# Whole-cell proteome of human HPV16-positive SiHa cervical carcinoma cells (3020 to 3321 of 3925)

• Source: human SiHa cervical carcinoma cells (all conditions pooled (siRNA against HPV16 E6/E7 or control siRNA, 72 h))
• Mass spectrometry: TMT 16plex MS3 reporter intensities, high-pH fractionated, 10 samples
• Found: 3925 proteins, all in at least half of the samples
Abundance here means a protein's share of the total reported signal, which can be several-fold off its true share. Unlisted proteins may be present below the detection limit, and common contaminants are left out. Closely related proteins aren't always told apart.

Rank,Gene name,Protein id,Protein,Amount (ppm)
3020,AIFM2,Q9BRQ8,Ferroptosis suppressor protein 1,13
3021,IFI35,P80217,Interferon-induced 35 kDa protein,13
3022,CTU2,Q2VPK5,Cytoplasmic tRNA 2-thiolation protein 2,13
3023,ARHGAP29,Q52LW3,Rho GTPase-activating protein 29,13
3024,RAP2B/RAP2C/RAP2A,P61225,Ras-related protein Rap-2b,13
3025,RRP8,O43159,Ribosomal RNA-processing protein 8,13
3026,QTRT2,Q9H974,Queuine tRNA-ribosyltransferase accessory subunit 2,13
3027,DESI1,Q6ICB0,Desumoylating isopeptidase 1,13
3028,DOCK1,Q14185,Dedicator of cytokinesis protein 1,13
3029,ZFYVE16,Q7Z3T8,Zinc finger FYVE domain-containing protein 16,13
3030,RNF181,Q9P0P0,E3 ubiquitin-protein ligase RNF181,13
3031,IMP3,Q9NV31,U3 small nucleolar ribonucleoprotein protein IMP3,13
3032,EHMT2,Q96KQ7,Histone-lysine N-methyltransferase EHMT2,13
3033,MRPS10,P82664,Small ribosomal subunit protein uS10m,13
3034,CPSF2,Q9P2I0,Cleavage and polyadenylation specificity factor subunit 2,13
3035,SUGP1,Q8IWZ8,SURP and G-patch domain-containing protein 1,13
3036,OAS3,Q9Y6K5,2'-5'-oligoadenylate synthase 3,13
3037,FAM107B,Q9H098,Protein FAM107B,13
3038,LRWD1,Q9UFC0,Leucine-rich repeat and WD repeat-containing protein 1,13
3039,NGDN,Q8NEJ9,Neuroguidin,13
3040,PHRF1/SCAF1,Q9P1Y6,PHD and RING finger domain-containing protein 1,13
3041,ATP6V1G1/ATP6V1G2,O75348,V-type proton ATPase subunit G 1,13
3042,EXOSC3,Q9NQT5,Exosome complex component RRP40,13
3043,AP3M1,Q9Y2T2,AP-3 complex subunit mu-1,13
3044,GET4,Q7L5D6,Golgi to ER traffic protein 4 homolog,13
3045,MAP7D1,Q3KQU3,MAP7 domain-containing protein 1,13
3046,ABHD12,Q8N2K0,Lysophosphatidylserine lipase ABHD12,13
3047,OSBPL9,Q96SU4,Oxysterol-binding protein-related protein 9,13
3048,MEAF6,Q9HAF1,Chromatin modification-related protein MEAF6,13
3049,TRIP4,Q15650,Activating signal cointegrator 1,13
3050,PAWR,Q96IZ0,PRKC apoptosis WT1 regulator protein,13
3051,MCMBP,Q9BTE3,Mini-chromosome maintenance complex-binding protein,13
3052,VPS39,Q96JC1,Vam6/Vps39-like protein,13
3053,FAM133B/FAM133A,Q5BKY9,Protein FAM133B,12
3054,ITPK1,Q13572,Inositol-tetrakisphosphate 1-kinase,12
3055,C11orf68,Q9H3H3,UPF0696 protein C11orf68,12
3056,PTPN2,P17706,Tyrosine-protein phosphatase non-receptor type 2,12
3057,RASA1,P20936,Ras GTPase-activating protein 1,12
3058,YRDC,Q86U90,Threonylcarbamoyl-AMP synthase,12
3059,NOP16,Q9Y3C1,Nucleolar protein 16,12
3060,USP48,Q86UV5,Ubiquitin carboxyl-terminal hydrolase 48,12
3061,WDR26,Q9H7D7,WD repeat-containing protein 26,12
3062,UTP6,Q9NYH9,U3 small nucleolar RNA-associated protein 6 homolog,12
3063,UQCC1,Q9NVA1,Ubiquinol-cytochrome c reductase complex assembly factor 1,12
3064,MCU,Q8NE86,"Calcium uniporter protein, mitochondrial",12
3065,POLD2,P49005,DNA polymerase delta subunit 2,12
3066,GTF2H3,Q13889,General transcription factor IIH subunit 3,12
3067,RIPOR1,Q6ZS17,Rho family-interacting cell polarization regulator 1,12
3068,SFXN3,Q9BWM7,Sideroflexin-3,12
3069,IFIT3,O14879,Interferon-induced protein with tetratricopeptide repeats 3,12
3070,SLC35B2,Q8TB61,Adenosine 3'-phospho 5'-phosphosulfate transporter 1,12
3071,CWC15,Q9P013,Spliceosome-associated protein CWC15 homolog,12
3072,SEH1L,Q96EE3,Nucleoporin SEH1,12
3073,SLC30A1,Q9Y6M5,Proton-coupled zinc antiporter SLC30A1,12
3074,RMDN1,Q96DB5,Regulator of microtubule dynamics protein 1,12
3075,CTPS2,Q9NRF8,CTP synthase 2,12
3076,CTSZ,Q9UBR2,Cathepsin Z,12
3077,FKBP5,Q13451,Peptidyl-prolyl cis-trans isomerase FKBP5,12
3078,ECSIT,Q9BQ95,"Evolutionarily conserved signaling intermediate in Toll pathway, mitochondrial",12
3079,KIF7,Q2M1P5,Kinesin-like protein KIF7,12
3080,STX6,O43752,Syntaxin-6,12
3081,SRXN1,Q9BYN0,Sulfiredoxin-1,12
3082,RSBN1L,Q6PCB5,Lysine-specific demethylase RSBN1L,12
3083,TBC1D9B,Q66K14,TBC1 domain family member 9B,12
3084,MYO1D,O94832,Unconventional myosin-Id,12
3085,VPS33B,Q9H267,Vacuolar protein sorting-associated protein 33B,12
3086,UBE2E2/UBE2E3,Q96LR5,Ubiquitin-conjugating enzyme E2 E2,12
3087,MED1,Q15648,Mediator of RNA polymerase II transcription subunit 1,12
3088,VTI1A,Q96AJ9,Vesicle transport through interaction with t-SNAREs homolog 1A,12
3089,TMEM263,Q8WUH6,Transmembrane protein 263,12
3090,FGF2,P09038,Fibroblast growth factor 2,12
3091,NUDT4/NUDT4B,Q9NZJ9,Diphosphoinositol polyphosphate phosphohydrolase 2,12
3092,ANK3,Q12955,Ankyrin-3,12
3093,EVPL,Q92817,Envoplakin,12
3094,SEPTIN6,Q14141,Septin-6,12
3095,NFAT5,O94916,Nuclear factor of activated T-cells 5,12
3096,MINDY3,Q9H8M7,Ubiquitin carboxyl-terminal hydrolase MINDY-3,12
3097,RPRD2,Q5VT52,Regulation of nuclear pre-mRNA domain-containing protein 2,12
3098,STAT5B/STAT5A,P51692,Signal transducer and activator of transcription 5B,12
3099,NF1,P21359,Neurofibromin,12
3100,AHCYL2,Q96HN2,Adenosylhomocysteinase 3,12
3101,SCYL1,Q96KG9,N-terminal kinase-like protein,12
3102,S100A4,P26447,Protein S100-A4,12
3103,MFF,Q9GZY8,Mitochondrial fission factor,12
3104,HYPK,Q9NX55,Huntingtin-interacting protein K,12
3105,NDUFAF3,Q9BU61,NADH dehydrogenase [ubiquinone] 1 alpha subcomplex assembly factor 3,12
3106,PLA2G4A,P47712,Cytosolic phospholipase A2,12
3107,MYO1G,B0I1T2,Unconventional myosin-Ig,12
3108,MMP14,P50281,Matrix metalloproteinase-14,12
3109,PI4KA,P42356,Phosphatidylinositol 4-kinase alpha,12
3110,RPF2,Q9H7B2,Ribosome production factor 2 homolog,12
3111,LLGL1,Q15334,Lethal(2) giant larvae protein homolog 1,12
3112,EIF4EBP1,Q13541,Eukaryotic translation initiation factor 4E-binding protein 1,12
3113,RABL3,Q5HYI8,Rab-like protein 3,12
3114,CDKN2AIPNL,Q96HQ2,CDKN2AIP N-terminal-like protein,12
3115,ANO6,Q4KMQ2,Anoctamin-6,12
3116,OASL,Q15646,2'-5'-oligoadenylate synthase-like protein,12
3117,PPP4R2,Q9NY27,Serine/threonine-protein phosphatase 4 regulatory subunit 2,12
3118,SRSF11,Q05519,Serine/arginine-rich splicing factor 11,12
3119,DYNLRB1/DYNLRB2,Q9NP97,Dynein light chain roadblock-type 1,12
3120,CRYZL1,O95825,Quinone oxidoreductase-like protein 1,12
3121,NOL10,Q9BSC4,Nucleolar protein 10,12
3122,IBA57,Q5T440,"Iron-sulfur cluster assembly factor IBA57, mitochondrial",12
3123,CCDC59,Q9P031,Thyroid transcription factor 1-associated protein 26,12
3124,RANBP10,Q6VN20,Ran-binding protein 10,12
3125,ABL1,P00519,Tyrosine-protein kinase ABL1,11
3126,CNNM4,Q6P4Q7,Metal transporter CNNM4,11
3127,PRP4K,Q13523,Serine/threonine-protein kinase PRP4 homolog,11
3128,EYA3,Q99504,Protein phosphatase EYA3,11
3129,COMMD9,Q9P000,COMM domain-containing protein 9,11
3130,EXOC1,Q9NV70,Exocyst complex component 1,11
3131,ERLEC1,Q96DZ1,Endoplasmic reticulum lectin 1,11
3132,CNOT9,Q92600,CCR4-NOT transcription complex subunit 9,11
3133,POLA2,Q14181,DNA polymerase alpha subunit B,11
3134,TPD52L1,Q16890,Tumor protein D53,11
3135,NOP14,P78316,Nucleolar protein 14,11
3136,PNKP,Q96T60,Bifunctional polynucleotide phosphatase/kinase,11
3137,POLD3,Q15054,DNA polymerase delta subunit 3,11
3138,PAFAH1B2,P68402,Platelet-activating factor acetylhydrolase IB subunit alpha2,11
3139,NDC1,Q9BTX1,Nucleoporin NDC1,11
3140,SLX9,Q9NSI2,Ribosome biogenesis protein SLX9 homolog,11
3141,MORC3,Q14149,MORC family CW-type zinc finger protein 3,11
3142,KIAA2013,Q8IYS2,Uncharacterized protein KIAA2013,11
3143,TRMT1L,Q7Z2T5,tRNA (guanine(27)-N(2))-dimethyltransferase,11
3144,POLR3A,O14802,DNA-directed RNA polymerase III subunit RPC1,11
3145,NUBPL,Q8TB37,Iron-sulfur cluster transfer protein NUBPL,11
3146,RNF40,O75150,E3 ubiquitin-protein ligase BRE1B,11
3147,COASY,Q13057,Bifunctional coenzyme A synthase,11
3148,XRN1,Q8IZH2,5'-3' exoribonuclease 1,11
3149,PSMB9,P28065,Proteasome subunit beta type-9,11
3150,DDX31,Q9H8H2,ATP-dependent DNA helicase DDX31,11
3151,TDRD7,Q8NHU6,Tudor domain-containing protein 7,11
3152,NCBP3,Q53F19,Nuclear cap-binding protein subunit 3,11
3153,ALDH4A1,P30038,"Delta-1-pyrroline-5-carboxylate dehydrogenase, mitochondrial",11
3154,FTSJ1,Q9UET6,tRNA (cytidine(32)/guanosine(34)-2'-O)-methyltransferase,11
3155,SPAG7,O75391,Sperm-associated antigen 7,11
3156,SMG1,Q96Q15,Serine/threonine-protein kinase SMG1,11
3157,MIPEP,Q99797,Mitochondrial intermediate peptidase,11
3158,EEF1E1,O43324,Eukaryotic translation elongation factor 1 epsilon-1,11
3159,LIG1,P18858,DNA ligase 1,11
3160,HECTD3,Q5T447,E3 ubiquitin-protein ligase HECTD3,11
3161,RAB5A,P20339,Ras-related protein Rab-5A,11
3162,XRCC1,P18887,DNA repair protein XRCC1,11
3163,PHF2,O75151,Lysine-specific demethylase PHF2,11
3164,NUDT3,O95989,Diphosphoinositol polyphosphate phosphohydrolase 1,11
3165,CUL4A,Q13619,Cullin-4A,11
3166,VPS53,Q5VIR6,Vacuolar protein sorting-associated protein 53 homolog,11
3167,EHMT1,Q9H9B1,Histone-lysine N-methyltransferase EHMT1,11
3168,ARMC8,Q8IUR7,Armadillo repeat-containing protein 8,11
3169,MALT1,Q9UDY8,Mucosa-associated lymphoid tissue lymphoma translocation protein 1,11
3170,UTP14A,Q9BVJ6,U3 small nucleolar RNA-associated protein 14 homolog A,11
3171,TOM1,O60784,Target of Myb1 membrane trafficking protein,11
3172,AAK1,Q2M2I8,AP2-associated protein kinase 1,11
3173,DPH2,Q9BQC3,2-(3-amino-3-carboxypropyl)histidine synthase subunit 2,11
3174,NFATC2IP,Q8NCF5,NFATC2-interacting protein,11
3175,ADAM15,Q13444,Disintegrin and metalloproteinase domain-containing protein 15,11
3176,OSBPL10,Q9BXB5,Oxysterol-binding protein-related protein 10,11
3177,TMEM65,Q6PI78,Transmembrane protein 65,11
3178,LIMCH1,Q9UPQ0,LIM and calponin homology domains-containing protein 1,11
3179,MMTAG2,Q9BU76,Multiple myeloma tumor-associated protein 2,11
3180,HARS2,P49590,"Histidine--tRNA ligase, mitochondrial",11
3181,CHUK/IKBKB,O15111,Inhibitor of nuclear factor kappa-B kinase subunit alpha,11
3182,PPP1R2/PPP1R2B,P41236,Protein phosphatase inhibitor 2,11
3183,ENO2/ENO3,P09104,Gamma-enolase,11
3184,L3HYPDH,Q96EM0,Trans-3-hydroxy-L-proline dehydratase,10
3185,MRPL28,Q13084,Large ribosomal subunit protein bL28m,10
3186,NAGA,P17050,Alpha-N-acetylgalactosaminidase,10
3187,NME7,Q9Y5B8,Nucleoside diphosphate kinase homolog 7,10
3188,MACROD1,Q9BQ69,ADP-ribose glycohydrolase MACROD1,10
3189,TASOR,Q9UK61,Protein TASOR,10
3190,ZNF609,O15014,Zinc finger protein 609,10
3191,BET1L,Q9NYM9,BET1-like protein,10
3192,CGAS,Q8N884,Cyclic GMP-AMP synthase,10
3193,ENY2,Q9NPA8,Transcription and mRNA export factor ENY2,10
3194,NMNAT1,Q9HAN9,Nicotinamide/nicotinic acid mononucleotide adenylyltransferase 1,10
3195,MED16,Q9Y2X0,Mediator of RNA polymerase II transcription subunit 16,10
3196,SH2D4A,Q9H788,SH2 domain-containing protein 4A,10
3197,ACTR8,Q9H981,Actin-related protein 8,10
3198,AKAP8L,Q9ULX6,A-kinase anchor protein 8-like,10
3199,LNPK,Q9C0E8,Endoplasmic reticulum junction formation protein lunapark,10
3200,SURF6,O75683,Surfeit locus protein 6,10
3201,SFSWAP,Q12872,"Splicing factor, suppressor of white-apricot homolog",10
3202,MRPS28,Q9Y2Q9,Small ribosomal subunit protein bS1m,10
3203,IFIT1,P09914,Antiviral innate immune response effector IFIT1,10
3204,GLYR1,Q49A26,Cytokine-like nuclear factor N-PAC,10
3205,ANKRD28,O15084,Serine/threonine-protein phosphatase 6 regulatory ankyrin repeat subunit A,10
3206,URB1,O60287,Nucleolar pre-ribosomal-associated protein 1,10
3207,IMP4,Q96G21,U3 small nucleolar ribonucleoprotein protein IMP4,10
3208,NCK1,P16333,SH2/SH3 adapter protein NCK1,10
3209,COA6,Q5JTJ3,Cytochrome c oxidase assembly factor 6 homolog,10
3210,RAP1A,P62834,Ras-related protein Rap-1A,10
3211,VPS33A,Q96AX1,Vacuolar protein sorting-associated protein 33A,10
3212,IP6K1,Q92551,Inositol hexakisphosphate kinase 1,10
3213,WIPI2,Q9Y4P8,WD repeat domain phosphoinositide-interacting protein 2,10
3214,RAB9A,P51151,Ras-related protein Rab-9A,10
3215,NT5C,Q8TCD5,"5'(3')-deoxyribonucleotidase, cytosolic type",10
3216,CYBC1,Q9BQA9,Cytochrome b-245 chaperone 1,10
3217,TBC1D8B,Q0IIM8,TBC1 domain family member 8B,10
3218,TBCD,Q9BTW9,Tubulin-specific chaperone D,10
3219,BIRC2/BIRC3,Q13490,Baculoviral IAP repeat-containing protein 2,10
3220,COX19,Q49B96,Cytochrome c oxidase assembly protein COX19,10
3221,MRPL1,Q9BYD6,Large ribosomal subunit protein uL1m,10
3222,VKORC1,Q9BQB6,Vitamin K epoxide reductase complex subunit 1,10
3223,NDUFA12,Q9UI09,NADH dehydrogenase [ubiquinone] 1 alpha subcomplex subunit 12,9.9
3224,DNTTIP1,Q9H147,Deoxynucleotidyltransferase terminal-interacting protein 1,9.9
3225,EFL1,Q7Z2Z2,Elongation factor-like GTPase 1,9.9
3226,MBLAC2,Q68D91,Acyl-coenzyme A thioesterase MBLAC2,9.9
3227,SRSF4,Q08170,Serine/arginine-rich splicing factor 4,9.8
3228,CCNH,P51946,Cyclin-H,9.8
3229,ALDH5A1,P51649,"Succinate-semialdehyde dehydrogenase, mitochondrial",9.8
3230,SLC43A3,Q8NBI5,Equilibrative nucleobase transporter 1,9.8
3231,TMEM11,P17152,"Transmembrane protein 11, mitochondrial",9.8
3232,ABCC1,P33527,Multidrug resistance-associated protein 1,9.8
3233,PCCB,P05166,"Propionyl-CoA carboxylase beta chain, mitochondrial",9.8
3234,EPHB4,P54760,Ephrin type-B receptor 4,9.7
3235,SCARB1,Q8WTV0,Scavenger receptor class B member 1,9.7
3236,EPN2,O95208,Epsin-2,9.7
3237,ZMYND8,Q9ULU4,MYND-type zinc finger-containing chromatin reader ZMYND8,9.7
3238,GALNT3,Q14435,Polypeptide N-acetylgalactosaminyltransferase 3,9.7
3239,COMMD8,Q9NX08,COMM domain-containing protein 8,9.7
3240,GAK,O14976,Cyclin-G-associated kinase,9.7
3241,HSDL1,Q3SXM5,Inactive hydroxysteroid dehydrogenase-like protein 1,9.6
3242,AURKA/AURKB/AURKC,O14965,Aurora kinase A,9.6
3243,CHAMP1,Q96JM3,Chromosome alignment-maintaining phosphoprotein 1,9.6
3244,SRPK2,P78362,SRSF protein kinase 2,9.6
3245,RBM19,Q9Y4C8,Probable RNA-binding protein 19,9.6
3246,INTS12,Q96CB8,Integrator complex subunit 12,9.6
3247,FNBP1,Q96RU3,Formin-binding protein 1,9.5
3248,RNF31,Q96EP0,E3 ubiquitin-protein ligase RNF31,9.5
3249,CDKN2AIP,Q9NXV6,CDKN2A-interacting protein,9.5
3250,UTP3,Q9NQZ2,Something about silencing protein 10,9.5
3251,ANKMY2,Q8IV38,Ankyrin repeat and MYND domain-containing protein 2,9.5
3252,VPS45,Q9NRW7,Vacuolar protein sorting-associated protein 45,9.5
3253,USE1,Q9NZ43,Vesicle transport protein USE1,9.4
3254,GPATCH8,Q9UKJ3,G patch domain-containing protein 8,9.4
3255,REPS1,Q96D71,RalBP1-associated Eps domain-containing protein 1,9.4
3256,GLB1,P16278,Beta-galactosidase,9.4
3257,ARIH2,O95376,E3 ubiquitin-protein ligase ARIH2,9.4
3258,SSNA1,O43805,Microtubule nucleation factor SSNA1,9.4
3259,GNPAT,O15228,Dihydroxyacetone phosphate acyltransferase,9.4
3260,GTF2E2,P29084,Transcription initiation factor IIE subunit beta,9.4
3261,APTX,Q7Z2E3,Aprataxin,9.4
3262,SLC25A10,Q9UBX3,Mitochondrial dicarboxylate carrier,9.4
3263,MARCHF5,Q9NX47,E3 ubiquitin-protein ligase MARCHF5,9.3
3264,PPP2R1B,P30154,Serine/threonine-protein phosphatase 2A 65 kDa regulatory subunit A beta isoform,9.3
3265,APIP,Q96GX9,Methylthioribulose-1-phosphate dehydratase,9.3
3266,SEMA3C,Q99985,Semaphorin-3C,9.3
3267,NCAPG2,Q86XI2,Condensin-2 complex subunit G2,9.3
3268,MARS2,Q96GW9,"Methionine--tRNA ligase, mitochondrial",9.2
3269,THG1L,Q9NWX6,Probable tRNA(His) guanylyltransferase,9.2
3270,CRIP2,P52943,Cysteine-rich protein 2,9.2
3271,PITHD1,Q9GZP4,PITH domain-containing protein 1,9.2
3272,DPYD,Q12882,Dihydropyrimidine dehydrogenase [NADP(+)],9.2
3273,ANLN,Q9NQW6,Anillin,9.2
3274,ARID1A,O14497,AT-rich interactive domain-containing protein 1A,9.1
3275,DDX10,Q13206,Probable ATP-dependent RNA helicase DDX10,9.1
3276,RFC1,P35251,Replication factor C subunit 1,9.1
3277,VPS50,Q96JG6,Syndetin,9.1
3278,ATL2,Q8NHH9,Atlastin-2,9.1
3279,TACSTD2,P09758,Tumor-associated calcium signal transducer 2,9.1
3280,PSMG3,Q9BT73,Proteasome assembly chaperone 3,9.1
3281,GFM2,Q969S9,"Ribosome-releasing factor 2, mitochondrial",9.1
3282,PHIP,Q8WWQ0,PH-interacting protein,9
3283,CRYBG3,Q68DQ2,Very large A-kinase anchor protein,9
3284,CRBN,Q96SW2,Protein cereblon,9
3285,ISY1,Q9ULR0,Pre-mRNA-splicing factor ISY1 homolog,9
3286,ECD,O95905,Protein ecdysoneless homolog,9
3287,NUMBL,Q9Y6R0,Numb-like protein,9
3288,GCC1,Q96CN9,GRIP and coiled-coil domain-containing protein 1,9
3289,SUGP2,Q8IX01,SURP and G-patch domain-containing protein 2,9
3290,EPN1,Q9Y6I3,Epsin-1,9
3291,NAA30,Q147X3,N-alpha-acetyltransferase 30,9
3292,VPS26B,Q4G0F5,Vacuolar protein sorting-associated protein 26B,9
3293,ERCC1,P07992,DNA excision repair protein ERCC-1,8.9
3294,NDUFA5,Q16718,NADH dehydrogenase [ubiquinone] 1 alpha subcomplex subunit 5,8.9
3295,WWP2,O00308,NEDD4-like E3 ubiquitin-protein ligase WWP2,8.9
3296,GSDME,O60443,Gasdermin-E,8.9
3297,ALAD,P13716,Delta-aminolevulinic acid dehydratase,8.9
3298,MAVS,Q7Z434,Mitochondrial antiviral-signaling protein,8.8
3299,LARP4B,Q92615,La-related protein 4B,8.8
3300,TRAPPC8,Q9Y2L5,Trafficking protein particle complex subunit 8,8.8
3301,HPS6,Q86YV9,BLOC-2 complex member HPS6,8.8
3302,CHD8,Q9HCK8,Chromodomain-helicase-DNA-binding protein 8,8.8
3303,ANKRD54,Q6NXT1,Ankyrin repeat domain-containing protein 54,8.8
3304,WASH6P/WASHC1,Q9NQA3,WAS protein family homolog 6,8.8
3305,GSK3A,P49840,Glycogen synthase kinase-3 alpha,8.8
3306,HMG20A,Q9NP66,High mobility group protein 20A,8.8
3307,CPSF4,O95639,Cleavage and polyadenylation specificity factor subunit 4,8.8
3308,PHF6,Q8IWS0,PHD finger protein 6,8.8
3309,BRAT1,Q6PJG6,Integrator complex assembly factor BRAT1,8.8
3310,LY6K,Q17RY6,Lymphocyte antigen 6K,8.8
3311,SNX4,O95219,Sorting nexin-4,8.7
3312,NCOA5,Q9HCD5,Nuclear receptor coactivator 5,8.7
3313,FYTTD1,Q96QD9,UAP56-interacting factor,8.7
3314,CD40,P25942,Tumor necrosis factor receptor superfamily member 5,8.7
3315,TRIM26,Q12899,Tripartite motif-containing protein 26,8.7
3316,SSU72,Q9NP77,RNA polymerase II subunit A C-terminal domain phosphatase SSU72,8.7
3317,PHAX,Q9H814,Phosphorylated adapter RNA export protein,8.7
3318,TANGO6,Q9C0B7,Transport and Golgi organization protein 6 homolog,8.7
3319,WDR6,Q9NNW5,tRNA (34-2'-O)-methyltransferase regulator WDR6,8.7
3320,POLA1,P09884,DNA polymerase alpha catalytic subunit,8.7
3321,NAB1/NAB2,Q13506,NGFI-A-binding protein 1,8.7